gpsA (Glycerol-3-phosphate dehydrogenase [NAD(P)+]) in Escherichia coli

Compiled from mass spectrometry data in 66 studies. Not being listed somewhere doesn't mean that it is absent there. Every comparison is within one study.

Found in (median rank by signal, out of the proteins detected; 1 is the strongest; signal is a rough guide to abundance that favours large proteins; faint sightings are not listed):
• cultured cells (Escherichia coli with Eggerthella lenta)	rank 520 of 1300 (1 study)
• cultured cells	rank 680 of 1800 (58 studies, middle half 600 to 800)
• cultured cells (Escherichia coli with Escherichia phage hildybeyeler)	rank 810 of 2400 (1 study)
• biofilm	rank 780 of 2100 (2 studies, 760 to 790)
• cultured cells (Escherichia coli with Escherichia virus T7)	rank 1000 of 2700 (1 study)
• cultured cells (Escherichia coli with Piromyces finnis)	rank 770 of 1600 (1 study)
• adhered cells	rank 700 of 1000 (1 study)

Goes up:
• early stationary phase vs exponential phase [OOPS interphase (protein-RNA adducts) from UV-cross-linked Escherichia coli K-12 DH5α cells grown in M9LB medium]: 1.4× (n=3)
• EPEC-1 infection (2 h) vs uninfected [human SNU-C5 colorectal cancer cells]: 13× (n=2)
• EPEC-2 infection (2 h) vs uninfected [human SNU-C5 colorectal cancer cells]: 9.7× (n=2)
• EPEC-1 TirAA infection (2 h) vs uninfected [human SNU-C5 colorectal cancer cells]: 15× (n=2)

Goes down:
• tusA deletion vs wild type [Escherichia coli BW25113 cells grown anaerobically in LB with nitrate]: 1.7× (n=3)
• mnmA deletion vs wild type [Escherichia coli BW25113 cells grown anaerobically in LB with nitrate]: 2× (n=3)
• evolved K4Me1 vs K4e parental strain, during mevalonate production [engineered formatotrophic Escherichia coli K4 strains carrying the mevalonate pathway plasmid]: 2.1× (n=4)
• evolved K4Me2 vs K4e parental strain, during mevalonate production [engineered formatotrophic Escherichia coli K4 strains carrying the mevalonate pathway plasmid]: 1.6× (n=4)
• evolved K4Me1 vs K4e parental strain [engineered formatotrophic Escherichia coli K4 strains]: 2.4× (n=3)
• evolved K4Me2 vs K4e parental strain [engineered formatotrophic Escherichia coli K4 strains]: 2× (n=3)

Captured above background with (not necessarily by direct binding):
• probe A-PM-P2 50 µM vs DMSO [probe-labelled Escherichia coli K-12 cells, avidin pull-down]: 3.7× (n=4)
• phosphohistidine analog probe pull-down vs methyl control probe pull-down [photoaffinity probe streptavidin pull-downs from Escherichia coli K-12 lysate]: 3.8× (n=3)

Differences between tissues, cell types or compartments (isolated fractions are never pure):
• outer membrane vesicles vs parent whole bacteria [Escherichia coli cultured cells]: 19× lower (n=3)